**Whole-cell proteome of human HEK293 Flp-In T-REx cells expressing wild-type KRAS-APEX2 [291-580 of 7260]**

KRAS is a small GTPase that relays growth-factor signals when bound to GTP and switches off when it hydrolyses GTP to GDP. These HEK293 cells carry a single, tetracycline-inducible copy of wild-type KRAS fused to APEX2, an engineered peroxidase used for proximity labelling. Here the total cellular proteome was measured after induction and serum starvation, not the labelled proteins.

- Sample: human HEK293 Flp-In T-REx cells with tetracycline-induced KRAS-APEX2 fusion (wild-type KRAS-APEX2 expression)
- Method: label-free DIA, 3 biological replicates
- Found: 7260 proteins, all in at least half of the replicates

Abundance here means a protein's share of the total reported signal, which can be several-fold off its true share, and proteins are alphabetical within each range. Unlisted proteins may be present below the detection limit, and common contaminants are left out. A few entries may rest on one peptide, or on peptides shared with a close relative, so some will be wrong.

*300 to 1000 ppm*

| gene | accession | protein |
| --- | --- | --- |
| ACAT2 | Q9BWD1 | Acetyl-CoA acetyltransferase, cytosolic |
| ACOT7 | O00154 | Cytosolic acyl coenzyme A thioester hydrolase |
| ACTN4 | O43707 | Alpha-actinin-4 |
| AKR1B1 | P15121 | Aldo-keto reductase family 1 member B1 |
| ALDH18A1 | P54886 | Delta-1-pyrroline-5-carboxylate synthase |
| ALDH7A1 | P49419 | Alpha-aminoadipic semialdehyde dehydrogenase |
| ANP32B | Q92688 | Acidic leucine-rich nuclear phosphoprotein 32 family member B |
| ANXA5 | P08758 | Annexin A5 |
| ARHGDIA | P52565 | Rho GDP-dissociation inhibitor 1 |
| ATIC | P31939 | Bifunctional purine biosynthesis protein ATIC |
| ATP1A1 | P05023 | Sodium/potassium-transporting ATPase subunit alpha-1 |
| ATP2A2 | P16615 | Sarcoplasmic/endoplasmic reticulum calcium ATPase 2 |
| ATP5F1C | P36542 | ATP synthase F(1) complex subunit gamma, mitochondrial |
| ATP5IF1 | Q9UII2 | ATPase inhibitor, mitochondrial |
| BCAP31 | P51572 | B-cell receptor-associated protein 31 |
| BCLAF1 | Q9NYF8 | Bcl-2-associated transcription factor 1 |
| BOLA2 | Q9H3K6 | BolA-like protein 2 |
| BUB3 | O43684 | Mitotic checkpoint protein BUB3 |
| C1QBP | Q07021 | Complement component 1 Q subcomponent-binding protein, mitochondrial |
| CAND1 | Q86VP6 | Cullin-associated NEDD8-dissociated protein 1 |
| CAPZA1 | P52907 | F-actin-capping protein subunit alpha-1 |
| CAPZB | P47756 | F-actin-capping protein subunit beta |
| CBR1 | P16152 | Carbonyl reductase [NADPH] 1 |
| CDC42 | P60953 | Cell division control protein 42 homolog |
| CDK1 | P06493 | Cyclin-dependent kinase 1 |
| CDK12 | Q9NYV4 | Cyclin-dependent kinase 12 |
| CHMP4B | Q9H444 | Charged multivesicular body protein 4b |
| CLTCL1/CLTC | P53675 | Clathrin heavy chain 2 |
| COX5B | P10606 | Cytochrome c oxidase subunit 5B, mitochondrial |
| COX6B1 | P14854 | Cytochrome c oxidase subunit 6B1 |
| COX6C | P09669 | Cytochrome c oxidase subunit 6C |
| CSTB | P04080 | Cystatin-B |
| CTPS1/CTPS2 | P17812 | CTP synthase 1 |
| CYB5R3 | P00387 | NADH-cytochrome b5 reductase 3 |
| DARS1 | P14868 | Aspartate--tRNA ligase, cytoplasmic |
| DCTPP1 | Q9H773 | dCTP pyrophosphatase 1 |
| DDX17 | Q92841 | Probable ATP-dependent RNA helicase DDX17 |
| DUT | P33316 | Deoxyuridine 5'-triphosphate nucleotidohydrolase, mitochondrial |
| DYNLL1/DYNLL2 | P63167 | Dynein light chain 1, cytoplasmic |
| EDF1 | O60869 | Endothelial differentiation-related factor 1 |
| EEF1B2 | P24534 | Elongation factor 1-beta |
| EIF1AX/EIF1AY | P47813 | Eukaryotic translation initiation factor 1A, X-chromosomal |
| EIF2S3 | P41091 | Eukaryotic translation initiation factor 2 subunit 3 |
| EIF3E | P60228 | Eukaryotic translation initiation factor 3 subunit E |
| EIF4A3 | P38919 | Eukaryotic initiation factor 4A-III |
| EIF4B | P23588 | Eukaryotic translation initiation factor 4B |
| EIF4H | Q15056 | Eukaryotic translation initiation factor 4H |
| ELAVL1 | Q15717 | ELAV-like protein 1 |
| ENSA | O43768 | Alpha-endosulfine |
| EPPK1 | P58107 | Epiplakin |
| ERH | P84090 | Enhancer of rudimentary homolog |
| FABP5 | Q01469 | Fatty acid-binding protein 5 |
| FAM25C/FAM25A/FAM25G | B3EWG5 | Protein FAM25C |
| FDPS | P14324 | Farnesyl pyrophosphate synthase |
| FKBP3 | Q00688 | Peptidyl-prolyl cis-trans isomerase FKBP3 |
| FKBP4 | Q02790 | Peptidyl-prolyl cis-trans isomerase FKBP4 |
| FUBP1 | Q96AE4 | Far upstream element-binding protein 1 |
| G3BP1 | Q13283 | Ras GTPase-activating protein-binding protein 1 |
| GDI2 | P50395 | Rab GDP dissociation inhibitor beta |
| GMPS | P49915 | GMP synthase [glutamine-hydrolyzing] |
| HDGF | P51858 | Hepatoma-derived growth factor |
| HINT1 | P49773 | Adenosine 5'-monophosphoramidase HINT1 |
| HMGB1/HMGB1P1 | P09429 | High mobility group protein B1 |
| HMGB3 | O15347 | High mobility group protein B3 |
| HMGN2 | P05204 | Non-histone chromosomal protein HMG-17 |
| HNRNPAB | Q99729 | Heterogeneous nuclear ribonucleoprotein A/B |
| HNRNPH3 | P31942 | Heterogeneous nuclear ribonucleoprotein H3 |
| HNRNPR | O43390 | Heterogeneous nuclear ribonucleoprotein R |
| HSD17B10 | Q99714 | 3-hydroxyacyl-CoA dehydrogenase type-2 |
| HSD17B12 | Q53GQ0 | Very-long-chain 3-oxoacyl-CoA reductase |
| HSPA4 | P34932 | Heat shock 70 kDa protein 4 |
| IGF2BP1 | Q9NZI8 | Insulin-like growth factor 2 mRNA-binding protein 1 |
| ISOC1 | Q96CN7 | Isochorismatase domain-containing protein 1 |
| ISYNA1 | Q9NPH2 | Inositol-3-phosphate synthase 1 |
| JPT1 | Q9UK76 | Jupiter microtubule associated homolog 1 |
| JPT2 | Q9H910 | Jupiter microtubule associated homolog 2 |
| KHDRBS1 | Q07666 | KH domain-containing, RNA-binding, signal transduction-associated protein 1 |
| KPNA2 | P52292 | Importin subunit alpha-1 |
| KPNB1 | Q14974 | Importin subunit beta-1 |
| LAMC1 | P11047 | Laminin subunit gamma-1 |
| LBR | Q14739 | Delta(14)-sterol reductase LBR |
| LMNB2 | Q03252 | Lamin-B2 |
| LRRC59 | Q96AG4 | Leucine-rich repeat-containing protein 59 |
| LTN1 | O94822 | E3 ubiquitin-protein ligase listerin |
| MACROH2A1 | O75367 | Core histone macro-H2A.1 |
| MAGOH/MAGOHB | P61326 | Protein mago nashi homolog |
| MAPRE1 | Q15691 | Microtubule-associated protein RP/EB family member 1 |
| MARCKSL1 | P49006 | MARCKS-related protein |
| MAT2A | P31153 | S-adenosylmethionine synthase isoform type-2 |
| MATR3 | P43243 | Matrin-3 |
| MCM3 | P25205 | DNA replication licensing factor MCM3 |
| MCM5 | P33992 | DNA replication licensing factor MCM5 |
| MDH1 | P40925 | Malate dehydrogenase, cytoplasmic |
| MRPL12 | P52815 | Large ribosomal subunit protein bL12m |
| MRPL39 | Q9NYK5 | Large ribosomal subunit protein mL39 |
| MYH9 | P35579 | Myosin-9 |
| MYL6 | P60660 | Myosin light polypeptide 6 |
| NAP1L1 | P55209 | Nucleosome assembly protein 1-like 1 |
| NAXE | Q8NCW5 | NAD(P)H-hydrate epimerase |
| NOLC1 | Q14978 | Nucleolar and coiled-body phosphoprotein 1 |
| NRDC | O43847 | Nardilysin |
| NUCKS1 | Q9H1E3 | Nuclear ubiquitous casein and cyclin-dependent kinase substrate 1 |
| P4HB | P07237 | Protein disulfide-isomerase |
| PCMT1 | P22061 | Protein-L-isoaspartate(D-aspartate) O-methyltransferase |
| PDCD5 | O14737 | Programmed cell death protein 5 |
| PDIA6 | Q15084 | Protein disulfide-isomerase A6 |
| PFDN2 | Q9UHV9 | Prefoldin subunit 2 |
| PIK3AP1 | Q6ZUJ8 | Phosphoinositide 3-kinase adapter protein 1 |
| POLD1 | P28340 | DNA polymerase delta catalytic subunit |
| PRDX4 | Q13162 | Peroxiredoxin-4 |
| PRKCSH | P14314 | Glucosidase 2 subunit beta |
| PRMT1 | Q99873 | Protein arginine N-methyltransferase 1 |
| PRPS2/PRPS1L1/PRPS1 | P11908 | Ribose-phosphate pyrophosphokinase 2 |
| PSAT1 | Q9Y617 | Phosphoserine aminotransferase |
| PSMA1 | P25786 | Proteasome subunit alpha type-1 |
| PSMA2 | P25787 | Proteasome subunit alpha type-2 |
| PSMA3 | P25788 | Proteasome subunit alpha type-3 |
| PSMA5 | P28066 | Proteasome subunit alpha type-5 |
| PSMA6 | P60900 | Proteasome subunit alpha type-6 |
| PSMA7 | O14818 | Proteasome subunit alpha type-7 |
| PSMB1 | P20618 | Proteasome subunit beta type-1 |
| PSMB2 | P49721 | Proteasome subunit beta type-2 |
| PSMB4 | P28070 | Proteasome subunit beta type-4 |
| PSMB5 | P28074 | Proteasome subunit beta type-5 |
| PSMB6 | P28072 | Proteasome subunit beta type-6 |
| PSMC1 | P62191 | 26S proteasome regulatory subunit 4 |
| PSMC2 | P35998 | 26S proteasome regulatory subunit 7 |
| PSMC4 | P43686 | 26S proteasome regulatory subunit 6B |
| PSME3 | P61289 | Proteasome activator complex subunit 3 |
| PTBP2 | Q9UKA9 | Polypyrimidine tract-binding protein 2 |
| PTMS | P20962 | Parathymosin |
| RAB11A/RAB11B | P62491 | Ras-related protein Rab-11A |
| RAC2/RAC3/RAC1 | P15153 | Ras-related C3 botulinum toxin substrate 2 |
| RAD23A/RAD23B | P54725 | UV excision repair protein RAD23 homolog A |
| RAP1B/RAP1A | P61224 | Ras-related protein Rap-1b |
| RBM39 | Q14498 | RNA-binding protein 39 |
| RCC2 | Q9P258 | Protein RCC2 |
| RNPS1 | Q15287 | RNA-binding protein with serine-rich domain 1 |
| RPL38 | P63173 | Large ribosomal subunit protein eL38 |
| RPN1 | P04843 | Dolichyl-diphosphooligosaccharide--protein glycosyltransferase subunit 1 |
| RPS26/RPS26P11 | P62854 | Small ribosomal subunit protein eS26 |
| RSL1D1 | O76021 | Ribosomal L1 domain-containing protein 1 |
| RUVBL1 | Q9Y265 | RuvB-like 1 |
| RUVBL2 | Q9Y230 | RuvB-like 2 |
| SAE1 | Q9UBE0 | SUMO-activating enzyme subunit 1 |
| SAP18 | O00422 | Histone deacetylase complex subunit SAP18 |
| SAR1A | Q9NR31 | Small COPII coat GTPase SAR1A |
| SFN | P31947 | 14-3-3 protein sigma |
| SLC1A5 | Q15758 | Neutral amino acid transporter B(0) |
| SND1 | Q7KZF4 | Staphylococcal nuclease domain-containing protein 1 |
| SNRPA | P09012 | U1 small nuclear ribonucleoprotein A |
| SNRPA1 | P09661 | U2 small nuclear ribonucleoprotein A' |
| SNRPB/SNRPN | P14678 | Small nuclear ribonucleoprotein-associated proteins B and B' |
| SNRPD3 | P62318 | Small nuclear ribonucleoprotein Sm D3 |
| SNU13 | P55769 | NHP2-like protein 1 |
| SPTBN4 | Q9H254 | Spectrin beta chain, non-erythrocytic 4 |
| SRM | P19623 | Spermidine synthase |
| SRP14 | P37108 | Signal recognition particle 14 kDa protein |
| SRP9 | P49458 | Signal recognition particle 9 kDa protein |
| SRSF1 | Q07955 | Serine/arginine-rich splicing factor 1 |
| SRSF9 | Q13242 | Serine/arginine-rich splicing factor 9 |
| ST13/ST13P5 | P50502 | Hsc70-interacting protein |
| STMN2 | Q93045 | Stathmin-2 |
| SUPT16H | Q9Y5B9 | FACT complex subunit SPT16 |
| TMA7/TMA7B | Q9Y2S6 | Translation machinery-associated protein 7 |
| TMPO | P42166 | Lamina-associated polypeptide 2, isoform alpha |
| TRA2B | P62995 | Transformer-2 protein homolog beta |
| TUBB2A/TUBB2B | Q13885 | Tubulin beta-2A chain |
| U2AF2 | P26368 | Splicing factor U2AF 65 kDa subunit |
| UBA2 | Q9UBT2 | SUMO-activating enzyme subunit 2 |
| UBE2D3/UBE2D2 | P61077 | Ubiquitin-conjugating enzyme E2 D3 |
| UBE2I | P63279 | SUMO-conjugating enzyme UBC9 |
| UBE2M | P61081 | NEDD8-conjugating enzyme Ubc12 |
| UBE2V2 | Q15819 | Ubiquitin-conjugating enzyme E2 variant 2 |
| UQCRFS1/UQCRFS1P1 | P47985 | Cytochrome b-c1 complex subunit Rieske, mitochondrial |
| XRCC5 | P13010 | X-ray repair cross-complementing protein 5 |
| YWHAB | P31946 | 14-3-3 protein beta/alpha |
| YWHAG | P61981 | 14-3-3 protein gamma |
| YWHAH | Q04917 | 14-3-3 protein eta |

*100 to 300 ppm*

| symbol | accession | name |
| --- | --- | --- |
| AARS1 | P49588 | Alanine--tRNA ligase, cytoplasmic |
| ACAT1 | P24752 | Acetyl-CoA acetyltransferase, mitochondrial |
| AHSA1 | O95433 | Activator of 90 kDa heat shock protein ATPase homolog 1 |
| AIMP1 | Q12904 | Aminoacyl tRNA synthase complex-interacting multifunctional protein 1 |
| AKR1A1 | P14550 | Aldo-keto reductase family 1 member A1 |
| ANXA2P2/ANXA2 | A6NMY6 | Putative annexin A2-like protein |
| API5 | Q9BZZ5 | Apoptosis inhibitor 5 |
| ATP1B3 | P54709 | Sodium/potassium-transporting ATPase subunit beta-3 |
| ATP5PD | O75947 | ATP synthase peripheral stalk subunit d, mitochondrial |
| ATP5PO | P48047 | ATP synthase peripheral stalk subunit OSCP, mitochondrial |
| BASP1 | P80723 | Brain acid soluble protein 1 |
| BTF3 | P20290 | Transcription factor BTF3 |
| BTF3L4 | Q96K17 | Transcription factor BTF3 homolog 4 |
| CAD | P27708 | Multifunctional protein CAD |
| CAP2/CAP1 | P40123 | Adenylyl cyclase-associated protein 2 |
| CAPRIN1 | Q14444 | Caprin-1 |
| CBX3 | Q13185 | Chromobox protein homolog 3 |
| CCDC124 | Q96CT7 | Coiled-coil domain-containing protein 124 |
| CFL2 | Q9Y281 | Cofilin-2 |
| CKMT1A | P12532 | Creatine kinase U-type, mitochondrial |
| COPB1 | P53618 | Coatomer subunit beta |
| CYCS | P99999 | Cytochrome c |
| DAZAP1 | Q96EP5 | DAZ-associated protein 1 |
| DDB1 | Q16531 | DNA damage-binding protein 1 |
| DDOST | P39656 | Dolichyl-diphosphooligosaccharide--protein glycosyltransferase 48 kDa subunit |
| DDX1 | Q92499 | ATP-dependent RNA helicase DDX1 |
| DEK | P35659 | Protein DEK |
| DLD | P09622 | Dihydrolipoyl dehydrogenase, mitochondrial |
| DNAJA2 | O60884 | DnaJ homolog subfamily A member 2 |
| DPYSL2 | Q16555 | Dihydropyrimidinase-related protein 2 |
| DYNC1H1 | Q14204 | Cytoplasmic dynein 1 heavy chain 1 |
| ECH1 | Q13011 | Delta(3,5)-Delta(2,4)-dienoyl-CoA isomerase, mitochondrial |
| EFTUD2 | Q15029 | 116 kDa U5 small nuclear ribonucleoprotein component |
| EIF2S1 | P05198 | Eukaryotic translation initiation factor 2 subunit 1 |
| EIF3A | Q14152 | Eukaryotic translation initiation factor 3 subunit A |
| EIF3F | O00303 | Eukaryotic translation initiation factor 3 subunit F |
| EIF3I | Q13347 | Eukaryotic translation initiation factor 3 subunit I |
| EIF3J | O75822 | Eukaryotic translation initiation factor 3 subunit J |
| EIF6 | P56537 | Eukaryotic translation initiation factor 6 |
| EPRS1 | P07814 | Bifunctional glutamate/proline--tRNA ligase |
| ETF1 | P62495 | Eukaryotic peptide chain release factor subunit 1 |
| ETFA | P13804 | Electron transfer flavoprotein subunit alpha, mitochondrial |
| ETFB | P38117 | Electron transfer flavoprotein subunit beta |
| FEN1 | P39748 | Flap endonuclease 1 |
| FLNA | P21333 | Filamin-A |
| FSCN1 | Q16658 | Fascin |
| GLOD4 | Q9HC38 | Glyoxalase domain-containing protein 4 |
| GNAI2 | P04899 | Guanine nucleotide-binding protein G(i) subunit alpha-2 |
| HDAC2 | Q92769 | Histone deacetylase 2 |
| HM13 | Q8TCT9 | Signal peptide peptidase |
| HNRNPDL | O14979 | Heterogeneous nuclear ribonucleoprotein D-like |
| IRS4 | O14654 | Insulin receptor substrate 4 |
| JAGN1 | Q8N5M9 | Protein jagunal homolog 1 |
| LRRC47 | Q8N1G4 | Leucine-rich repeat-containing protein 47 |
| MARS1 | P56192 | Methionine--tRNA ligase, cytoplasmic |
| MCM7 | P33993 | DNA replication licensing factor MCM7 |
| MSN | P26038 | Moesin |
| MYBBP1A | Q9BQG0 | Myb-binding protein 1A |
| MYL12B/MYL12A | O14950 | Myosin regulatory light chain 12B |
| NARS1 | O43776 | Asparagine--tRNA ligase, cytoplasmic |
| NME3 | Q13232 | Nucleoside diphosphate kinase 3 |
| NOL6 | Q9H6R4 | Nucleolar protein 6 |
| NSUN2 | Q08J23 | RNA cytosine C(5)-methyltransferase NSUN2 |
| NUP107 | P57740 | Nuclear pore complex protein Nup107 |
| NUTF2 | P61970 | Nuclear transport factor 2 |
| OR2T1 | O43869 | Olfactory receptor 2T1 |
| PABPC4 | Q13310 | Polyadenylate-binding protein 4 |
| PDIA4 | P13667 | Protein disulfide-isomerase A4 |
| PFAS | O15067 | Phosphoribosylformylglycinamidine synthase |
| PFN2 | P35080 | Profilin-2 |
| PMPCB | O75439 | Mitochondrial-processing peptidase subunit beta |
| PNP | P00491 | Purine nucleoside phosphorylase |
| POTEE/POTEKP/POTEI/… | Q6S8J3 | POTE ankyrin domain family member E |
| PRPF8 | Q6P2Q9 | Pre-mRNA-processing-splicing factor 8 |
| PSMB7 | Q99436 | Proteasome subunit beta type-7 |
| PSME1 | Q06323 | Proteasome activator complex subunit 1 |
| PUF60 | Q9UHX1 | Poly(U)-binding-splicing factor PUF60 |
| RAB1A/RAB1B | P62820 | Ras-related protein Rab-1A |
| RAB7A | P51149 | Ras-related protein Rab-7a |
| RALY | Q9UKM9 | RNA-binding protein Raly |
| RARS1 | P54136 | Arginine--tRNA ligase, cytoplasmic |
| RBM8A | Q9Y5S9 | RNA-binding protein 8A |
| RPLP1 | P05386 | Large ribosomal subunit protein P1 |
| RPS15 | P62841 | Small ribosomal subunit protein uS19 |
| RPS24 | P62847 | Small ribosomal subunit protein eS24 |
| RPS29 | P62273 | Small ribosomal subunit protein uS14 |
| SARS1 | P49591 | Serine--tRNA ligase, cytoplasmic |
| SDHA | P31040 | Succinate dehydrogenase [ubiquinone] flavoprotein subunit, mitochondrial |
| SEC61A1/SEC61A2 | P61619 | Protein transport protein Sec61 subunit alpha isoform 1 |
| SF3B2 | Q13435 | Splicing factor 3B subunit 2 |
| SF3B3 | Q15393 | Splicing factor 3B subunit 3 |
| SKP1 | P63208 | S-phase kinase-associated protein 1 |
| SLC25A6 | P12236 | ADP/ATP translocase 3 |
| SNRPF | P62306 | Small nuclear ribonucleoprotein F |
| SRI | P30626 | Sorcin |
| SRSF6 | Q13247 | Serine/arginine-rich splicing factor 6 |
| SSB | P05455 | Lupus La protein |
| SSRP1 | Q08945 | FACT complex subunit SSRP1 |
| STRBP | Q96SI9 | Spermatid perinuclear RNA-binding protein |
| SULT1A1/SULT1A2 | P50225 | Sulfotransferase 1A1 |
| SUMO1P1/SUMO1 | G2XKQ0 | Small ubiquitin-related modifier 5 |
| TOMM20 | Q15388 | Mitochondrial import receptor subunit TOM20 homolog |
| TOP1 | P11387 | DNA topoisomerase 1 |
| TPM1 | P09493 | Tropomyosin alpha-1 chain |
| TRIR | Q9BQ61 | Telomerase RNA component interacting RNase |
| TXNDC5 | Q8NBS9 | Thioredoxin domain-containing protein 5 |
| USP36 | Q9P275 | Ubiquitin carboxyl-terminal hydrolase 36 |
| VARS1 | P26640 | Valine--tRNA ligase |
| VDAC3 | Q9Y277 | Non-selective voltage-gated ion channel VDAC3 |
| WDR77 | Q9BQA1 | Methylosome protein WDR77 |
| YARS1 | P54577 | Tyrosine--tRNA ligase, cytoplasmic |